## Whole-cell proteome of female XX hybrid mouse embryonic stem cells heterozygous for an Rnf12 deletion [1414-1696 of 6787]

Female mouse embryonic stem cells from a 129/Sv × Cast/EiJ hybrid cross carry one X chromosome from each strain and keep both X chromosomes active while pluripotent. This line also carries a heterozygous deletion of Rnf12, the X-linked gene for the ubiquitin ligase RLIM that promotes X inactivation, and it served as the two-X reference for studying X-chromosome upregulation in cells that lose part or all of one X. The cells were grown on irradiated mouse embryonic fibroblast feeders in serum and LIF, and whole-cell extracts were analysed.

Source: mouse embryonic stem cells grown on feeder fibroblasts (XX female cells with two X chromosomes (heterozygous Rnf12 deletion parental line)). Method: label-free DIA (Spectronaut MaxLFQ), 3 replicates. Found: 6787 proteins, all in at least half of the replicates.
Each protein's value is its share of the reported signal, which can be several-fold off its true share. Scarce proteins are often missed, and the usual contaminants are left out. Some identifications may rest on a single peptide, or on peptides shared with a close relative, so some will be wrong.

Microtubule-associated protein 1B (Map1b): 72 ppm; Src substrate cortactin (Cttn): 72 ppm; Heterogeneous nuclear ribonucleoprotein U-like protein 1 (Hnrnpul1): 72 ppm; Ubiquitin-conjugating enzyme E2 K (Ube2k): 72 ppm; Thymosin beta-10 (Tmsb10): 72 ppm; THO complex subunit 6 homolog (Thoc6): 72 ppm; RNA-binding protein 15 (Rbm15): 72 ppm; Histone-lysine N-methyltransferase EHMT2 (Ehmt2): 72 ppm; Spliceosome-associated protein CWC15 homolog (Cwc15): 72 ppm; Periodic tryptophan protein 1 homolog (Pwp1): 72 ppm; Proteasome subunit beta type-6 (Psmb6): 72 ppm; Zinc finger MYM-type protein 4 (Zmym4): 72 ppm; Prefoldin subunit 2 (Pfdn2): 71 ppm; Isoform of Q9R0Q9, Mannose-P-dolichol utilization defect 1 protein (Mpdu1): 71 ppm; Nucleoporin SEH1 (Seh1l): 71 ppm; General transcription factor 3C polypeptide 1 (Gtf3c1): 71 ppm; Sterol carrier protein 2 (Scp2): 71 ppm; O-phosphoseryl-tRNA(Sec) selenium transferase (Sepsecs): 71 ppm; Nucleoporin NDC1 (Ndc1): 71 ppm; Regulation of nuclear pre-mRNA domain-containing protein 1B (Rprd1b): 71 ppm; Acidic leucine-rich nuclear phosphoprotein 32 family member A (Anp32a): 71 ppm; LIM and SH3 domain protein 1 (Lasp1): 71 ppm; COP9 signalosome complex subunit 4 (Cops4): 71 ppm; Coronin-1C (Coro1c): 70 ppm; Dimethyladenosine transferase (Dimt1): 70 ppm; Protein IWS1 homolog (Iws1): 70 ppm; Eukaryotic peptide chain release factor GTP-binding subunit ERF3A (Gspt1): 70 ppm.
E1A-binding protein p400 (Ep400): 70 ppm; Embigin (Emb): 70 ppm; Putative RNA-binding protein Luc7-like 2 (Luc7l2): 70 ppm; Isoform of Q8CDM1, ATPase family AAA domain-containing protein 2 (Atad2): 70 ppm; Dolichyl-diphosphooligosaccharide--protein glycosyltransferase subunit STT3B (Stt3b): 70 ppm; Tricarboxylate transport protein, mitochondrial (Slc25a1): 69 ppm; Peptidyl-prolyl cis-trans isomerase FKBP8 (Fkbp8): 69 ppm; Aldose reductase-related protein 2 (Akr1b8): 69 ppm; Zinc finger CCCH domain-containing protein 18 (Zc3h18): 69 ppm; Protein FAM3C (Fam3c): 69 ppm; Transmembrane protein 43 (Tmem43): 69 ppm; Methionine aminopeptidase 2 (Metap2): 69 ppm; KH domain-containing, RNA-binding, signal transduction-associated protein 3 (Khdrbs3): 69 ppm; U6 snRNA-associated Sm-like protein LSm2 (Lsm2): 69 ppm; G-rich sequence factor 1 (Grsf1): 69 ppm; Signal peptidase complex catalytic subunit SEC11A (Sec11a): 69 ppm; Isoform of P56546, C-terminal-binding protein 2 (Ctbp2): 69 ppm; OCIA domain-containing protein 1 (Ociad1): 69 ppm; Ras-related C3 botulinum toxin substrate 1 (Rac1): 69 ppm; Methylosome protein WDR77 (Wdr77): 69 ppm; Polyglutamine-binding protein 1 (Pqbp1): 69 ppm; Eukaryotic peptide chain release factor GTP-binding subunit ERF3B (Gspt2): 68 ppm; NADH dehydrogenase [ubiquinone] iron-sulfur protein 8, mitochondrial (Ndufs8): 68 ppm; Protein transport protein Sec31A (Sec31a): 68 ppm; NADH dehydrogenase [ubiquinone] 1 beta subcomplex subunit 6 (Ndufb6): 68 ppm; Enoyl-CoA delta isomerase 1, mitochondrial (Eci1): 68 ppm; ATP-dependent RNA helicase SUPV3L1, mitochondrial (Supv3l1): 68 ppm.
Thioredoxin domain-containing protein 12 (Txndc12): 68 ppm; Integrator complex subunit 4 (Ints4): 68 ppm; Heat shock 70 kDa protein 14 (Hspa14): 68 ppm; Large ribosomal subunit protein bL9m (Mrpl9): 68 ppm; Mis18-binding protein 1 (Mis18bp1): 68 ppm; Delta-1-pyrroline-5-carboxylate dehydrogenase, mitochondrial (Aldh4a1): 68 ppm; Nestin (Nes): 67 ppm; MORF4 family-associated protein 1 (Mrfap1): 67 ppm; Leucine-rich repeat-containing protein 47 (Lrrc47): 67 ppm; Developmental pluripotency-associated protein 2 (Dppa2): 67 ppm; Nucleoporin NUP188 (Nup188): 67 ppm; Probable U3 small nucleolar RNA-associated protein 11 (Utp11): 67 ppm; Annexin A5 (Anxa5): 67 ppm; Protein O-glucosyltransferase 1 (Poglut1): 67 ppm; Protein SDA1 homolog (Sdad1): 67 ppm; Sepiapterin reductase (Spr): 66 ppm; YTH domain-containing family protein 2 (Ythdf2): 66 ppm; Gem-associated protein 5 (Gemin5): 66 ppm; Zinc finger protein 219 (Znf219): 66 ppm; Methylmalonyl-CoA mutase, mitochondrial (Mmut): 66 ppm; Sal-like protein 1 (Sall1): 66 ppm; Probable ATP-dependent RNA helicase DDX41 (Ddx41): 66 ppm; Nuclear pore membrane glycoprotein 210 (Nup210): 66 ppm; Dipeptidyl peptidase 3 (Dpp3): 66 ppm; Large ribosomal subunit protein mL44 (Mrpl44): 66 ppm; Serine/threonine-protein kinase PRP4 homolog (Prp4k): 66 ppm; Gelsolin (Gsn): 66 ppm.
Aldo-keto reductase family 1 member A1 (Akr1a1): 65 ppm; Tuftelin-interacting protein 11 (Tfip11): 65 ppm; Activator of basal transcription 1 (Abt1): 65 ppm; Fatty acyl-CoA reductase 1 (Far1): 65 ppm; Ubiquitin carboxyl-terminal hydrolase 36 (Usp36): 65 ppm; Mitochondrial carrier homolog 2 (Mtch2): 65 ppm; Nucleolar MIF4G domain-containing protein 1 (Nom1): 65 ppm; Craniofacial development protein 1 (Cfdp1): 65 ppm; U3 small nucleolar RNA-associated protein 25 homolog (Utp25): 65 ppm; Notchless protein homolog 1 (Nle1): 65 ppm; Glutaminase kidney isoform, mitochondrial (Gls): 65 ppm; NADH dehydrogenase [ubiquinone] 1 alpha subcomplex subunit 13 (Ndufa13): 65 ppm; Small ribosomal subunit protein bS1m (Mrps28): 65 ppm; Coilin (Coil): 65 ppm; Large ribosomal subunit protein uL13m (Mrpl13): 65 ppm; Large ribosomal subunit protein mL40 (Mrpl40): 65 ppm; Mitochondrial 2-oxoglutarate/malate carrier protein (Slc25a11): 64 ppm; FUN14 domain-containing protein 2 (Fundc2): 64 ppm; Metal-response element-binding transcription factor 2 (Mtf2): 64 ppm; Neurofilament heavy polypeptide (Nefh): 64 ppm; Zinc finger protein 106 (Znf106): 64 ppm; Cell cycle and apoptosis regulator protein 2 (Ccar2): 64 ppm; Tubulin alpha-4A chain (Tuba4a): 64 ppm; Exosome complex exonuclease RRP42 (Exosc7): 64 ppm; 3-beta-hydroxysteroid-Delta(8),Delta(7)-isomerase (Ebp): 64 ppm; DNA methyltransferase 1-associated protein 1 (Dmap1): 64 ppm; DnaJ homolog subfamily B member 6 (Dnajb6): 64 ppm.
Eukaryotic translation initiation factor 4E (Eif4e): 64 ppm; Endothelial differentiation-related factor 1 (Edf1): 64 ppm; Acetyl-CoA carboxylase 1 (Acaca): 64 ppm; Superkiller complex protein 8 (Skic8): 64 ppm; Thymidylate kinase (Dtymk): 64 ppm; Delta(24)-sterol reductase (Dhcr24): 64 ppm; RNA-binding protein 42 (Rbm42): 64 ppm; Nicastrin (Ncstn): 64 ppm; Exportin-5 (Xpo5): 64 ppm; Signal recognition particle subunit SRP54 (Srp54): 64 ppm; Holocytochrome c-type synthase (Hccs): 64 ppm; Peptidyl-prolyl cis-trans isomerase E (Ppie): 64 ppm; Cytochrome c oxidase subunit 7A2, mitochondrial (Cox7a2): 64 ppm; Glycylpeptide N-tetradecanoyltransferase 1 (Nmt1): 64 ppm; Large ribosomal subunit protein bL17m (Mrpl17): 63 ppm; Coatomer subunit gamma-1 (Copg1): 63 ppm; U6 snRNA-associated Sm-like protein LSm4 (Lsm4): 63 ppm; Peptidyl-prolyl cis-trans isomerase H (Ppih): 63 ppm; Serine/threonine-protein phosphatase 2A 55 kDa regulatory subunit B alpha isoform (Ppp2r2a): 63 ppm; Endoplasmic reticulum transmembrane helix translocase (Atp13a1): 63 ppm; Transcription factor BTF3 homolog 4 (Btf3l4): 63 ppm; Rab-like protein 3 (Rabl3): 63 ppm; M-phase phosphoprotein 8 (Mphosph8): 63 ppm; Germ cell nuclear acidic protein (Gcna): 63 ppm; SR-related and CTD-associated factor 4 (Scaf4): 63 ppm; Spermatid perinuclear RNA-binding protein (Strbp): 63 ppm; Nuclear pore complex protein Nup88 (Nup88): 63 ppm.
COP9 signalosome complex subunit 2 (Cops2): 63 ppm; Glutathione peroxidase 1 (Gpx1): 63 ppm; Isoform of Q99K43, Protein regulator of cytokinesis 1 (Prc1): 63 ppm; Mitochondrial import inner membrane translocase subunit Tim9 (Timm9): 62 ppm; L-lactate dehydrogenase B chain (Ldhb): 62 ppm; V-type proton ATPase subunit E 1 (Atp6v1e1): 62 ppm; Electrogenic aspartate/glutamate antiporter SLC25A12, mitochondrial (Slc25a12): 62 ppm; ATP-binding cassette sub-family C member 4 (Abcc4): 62 ppm; Serine palmitoyltransferase 2 (Sptlc2): 62 ppm; 17S U2 SnRNP complex component HTATSF1 (Htatsf1): 62 ppm; Cytoplasmic dynein 1 light intermediate chain 1 (Dync1li1): 62 ppm; 5'-nucleotidase domain-containing 2 (Nt5dc2): 62 ppm; Exosome complex component MTR3 (Exosc6): 62 ppm; Monocarboxylate transporter 4 (Slc16a3): 62 ppm; Isoform of Q9ESJ0, Exportin-4 (Xpo4): 62 ppm; Transcription factor 20 (Tcf20): 62 ppm; DnaJ homolog subfamily C member 2 (Dnajc2): 62 ppm; Prefoldin subunit 3 (Vbp1): 61 ppm; Large ribosomal subunit protein uL29m (Mrpl47): 61 ppm; E3 ubiquitin-protein ligase UBR4 (Ubr4): 61 ppm; Cysteine--tRNA ligase, cytoplasmic (Cars1): 61 ppm; Protein disulfide-isomerase TMX3 (Tmx3): 61 ppm; Cleavage stimulation factor subunit 1 (Cstf1): 61 ppm; Disks large homolog 1 (Dlg1): 61 ppm; F-actin-capping protein subunit alpha-2 (Capza2): 61 ppm; Isoform of Q80U58, Pumilio homolog 2 (Pum2): 61 ppm; NADH dehydrogenase [ubiquinone] 1 alpha subcomplex assembly factor 2 (Ndufaf2): 61 ppm.
Gem (Nuclear organelle) associated protein 4 (Gemin4): 61 ppm; SUN domain-containing protein 1 (Sun1): 61 ppm; Protein enabled homolog (Enah): 61 ppm; Isoform of Q99KN9, Clathrin interactor 1 (Clint1): 61 ppm; Pre-rRNA-processing protein TSR1 homolog (Tsr1): 61 ppm; ER membrane protein complex subunit 2 (Emc2): 61 ppm; Dihydrofolate reductase (Dhfr): 60 ppm; Aspartate--tRNA ligase, mitochondrial (Dars2): 60 ppm; Cohesin subunit SA-2 (Stag2): 60 ppm; SRA stem-loop-interacting RNA-binding protein, mitochondrial (Slirp): 60 ppm; Serine/threonine-protein kinase PLK1 (Plk1): 60 ppm; Long-chain specific acyl-CoA dehydrogenase, mitochondrial (Acadl): 60 ppm; Isoform of D3Z3N4, Heterogeneous nuclear ribonucleoprotein H3 (Hnrnph3): 60 ppm; Farnesyl pyrophosphate synthase (Fdps): 60 ppm; Ankyrin repeat and LEM domain-containing protein 2 (Ankle2): 60 ppm; Kinesin-like protein KIF2C (Kif2c): 60 ppm; Cationic amino acid transporter 3 (Slc7a3): 60 ppm; Cholesin (Chlsn): 60 ppm; Nucleolar protein 9 (Nop9): 60 ppm; Septin-7 (Septin7): 59 ppm; PDZ and LIM domain protein 1 (Pdlim1): 59 ppm; Pre-mRNA-splicing factor 38A (Prpf38a): 59 ppm; Large ribosomal subunit protein uL22m (Mrpl22): 59 ppm; Perilipin-3 (Plin3): 59 ppm; GTPase NRas (Nras): 59 ppm; Vacuolar protein sorting-associated protein 26A (Vps26a): 59 ppm; Proteasomal ubiquitin receptor ADRM1 (Adrm1): 59 ppm.
X-ray repair cross-complementing protein 5 (Xrcc5): 59 ppm; Pre-mRNA-processing factor 17 (Cdc40): 59 ppm; Aspartyl aminopeptidase (Dnpep): 59 ppm; Adenylosuccinate lyase (Adsl): 58 ppm; tRNA methyltransferase 10 homolog C (Trmt10c): 58 ppm; Mitochondrial fission 1 protein (Fis1): 58 ppm; L-2-hydroxyglutarate dehydrogenase, mitochondrial (L2hgdh): 58 ppm; FAS-associated factor 1 (Faf1): 58 ppm; Coiled-coil-helix-coiled-coil-helix domain-containing 10 (Chchd10): 58 ppm; Ribosomal RNA-processing protein 8 (Rrp8): 58 ppm; YTH domain-containing protein 1 (Ythdc1): 58 ppm; E3 ubiquitin-protein ligase TRIM71 (Trim71): 58 ppm; Recombining binding protein suppressor of hairless (Rbpj): 58 ppm; Mitochondrial import inner membrane translocase subunit TIM16 (Pam16): 58 ppm; Histone-lysine N-methyltransferase EHMT1 (Ehmt1): 58 ppm; Spliceosome associated factor 3, U4/U6 recycling protein (Sart3): 58 ppm; PRA1 family protein 3 (Arl6ip5): 58 ppm; Mitochondrial inner membrane protein OXA1L (Oxa1l): 58 ppm; ATP-dependent DNA/RNA helicase DHX36 (Dhx36): 58 ppm; Lymphocyte antigen 75 (Ly75): 57 ppm; V-type proton ATPase subunit d 1 (Atp6v0d1): 57 ppm; Protein BUD31 homolog (Bud31): 57 ppm; Dynein light chain 1, cytoplasmic (Dynll1): 57 ppm; Isoform of Q6P2K6, Serine/threonine-protein phosphatase 4 regulatory subunit 3A (Ppp4r3a): 57 ppm; Large ribosomal subunit protein uL1m (Mrpl1): 57 ppm; Transgelin (Tagln): 57 ppm; Lysophosphatidylcholine acyltransferase 1 (Lpcat1): 57 ppm.
Germinal-center associated nuclear protein (Mcm3ap): 57 ppm; Isoform of P36536, GTP-binding protein SAR1a (Sar1a): 57 ppm; Programmed cell death protein 6 (Pdcd6): 57 ppm; Exosome complex component RRP45 (Exosc9): 57 ppm; Translation initiation factor eIF2B subunit beta (Eif2b2): 57 ppm; Protein MIX23 (Mix23): 57 ppm; Transportin-3 (Tnpo3): 57 ppm; Replication protein A 32 kDa subunit (Rpa2): 57 ppm; Phosphatidylinositol-binding clathrin assembly protein (Picalm): 57 ppm; Renin receptor (Atp6ap2): 57 ppm; Multifunctional methyltransferase subunit TRM112-like protein (Trmt112): 57 ppm; Replication factor C subunit 1 (Rfc1): 57 ppm; S-methyl-5'-thioadenosine phosphorylase (Mtap): 57 ppm; Pre-mRNA-splicing regulator WTAP (Wtap): 56 ppm; Dynactin subunit 2 (Dctn2): 56 ppm; Dual E2 ubiquitin-conjugating enzyme/E3 ubiquitin-protein ligase BIRC6 (Birc6): 56 ppm; Twinfilin-1 (Twf1): 56 ppm; Probable ATP-dependent RNA helicase DDX49 (Ddx49): 56 ppm; Peptidyl-prolyl cis-trans isomerase NIMA-interacting 4 (Pin4): 56 ppm; Protein FAM50A (Fam50a): 56 ppm; Zinc finger protein ZPR1 (Zpr1): 56 ppm; Ubiquilin-4 (Ubqln4): 56 ppm; Arginine and glutamate-rich protein 1 (Arglu1): 56 ppm; Ubiquitin carboxyl-terminal hydrolase 48 (Usp48): 56 ppm; Isoform of Q924K8, Metastasis-associated protein MTA3 (Mta3): 56 ppm; Neural cell adhesion molecule 1 (Ncam1): 56 ppm; Serine--tRNA ligase, mitochondrial (Sars2): 56 ppm.
Acylglycerol kinase, mitochondrial (Agk): 56 ppm; Small ribosomal subunit protein uS10m (Mrps10): 56 ppm; Mitochondrial inner membrane m-AAA protease component AFG3L1 (Afg3l1): 56 ppm; Reticulocalbin-2 (Rcn2): 56 ppm; Thioredoxin-related transmembrane protein 2 (Tmx2): 56 ppm; Elongator complex protein 3 (Elp3): 56 ppm; Lysine-specific demethylase 2B (Kdm2b): 56 ppm; Retinoblastoma-binding protein 5 (Rbbp5): 56 ppm; Isoform of Q99LD4, COP9 signalosome complex subunit 1 (Gps1): 56 ppm; Histone deacetylase complex subunit SAP130 (Sap130): 56 ppm; Ribosome production factor 1 (Rpf1): 56 ppm; WD repeat-containing protein 82 (Wdr82): 56 ppm; Peptidyl-prolyl cis-trans isomerase FKBP2 (Fkbp2): 56 ppm; Pleckstrin homology domain-containing family A member 7 (Plekha7): 56 ppm; ATP-dependent 6-phosphofructokinase, platelet type (Pfkp): 55 ppm; Ribosomal oxygenase 2 (Riox2): 55 ppm; Isoform of P48432, Sox2 protein (Sox2): 55 ppm; Importin subunit alpha-5 (Kpna1): 55 ppm; Formin-binding protein 4 (Fnbp4): 55 ppm; NADH dehydrogenase [ubiquinone] 1 alpha subcomplex subunit 5 (Ndufa5): 55 ppm; Metaxin-1 (Mtx1): 55 ppm; Extended synaptotagmin-2 (Esyt2): 55 ppm; Small ribosomal subunit protein uS9m (Mrps9): 55 ppm; Translin (Tsn): 55 ppm; N-alpha-acetyltransferase 25, NatB auxiliary subunit (Naa25): 55 ppm; Coatomer subunit epsilon (Cope): 54 ppm; BEN domain-containing protein 3 (Bend3): 54 ppm.
Serine protease HTRA2, mitochondrial (Htra2): 54 ppm; Mitochondrial import inner membrane translocase subunit Tim23 (Timm23): 54 ppm; Titin (Ttn): 54 ppm; Peptidyl-prolyl cis-trans isomerase G (Ppig): 54 ppm; Ribosome-releasing factor 2, mitochondrial (Gfm2): 54 ppm; Isoform of A2ASQ1, Agrin (Agrn): 54 ppm; Chromatin assembly factor 1 subunit B (Chaf1b): 54 ppm; Hydroxymethylglutaryl-CoA synthase, cytoplasmic (Hmgcs1): 54 ppm; Isoform of Q9D0M1, Phosphoribosyl pyrophosphate synthase-associated protein 1 (Prpsap1): 54 ppm; Cerebellin-4 (Cbln4): 54 ppm; Caveolae-associated protein 1 (Cavin1): 53 ppm; Probable ATP-dependent RNA helicase DDX20 (Ddx20): 53 ppm; NFU1 iron-sulfur cluster scaffold homolog, mitochondrial (Nfu1): 53 ppm.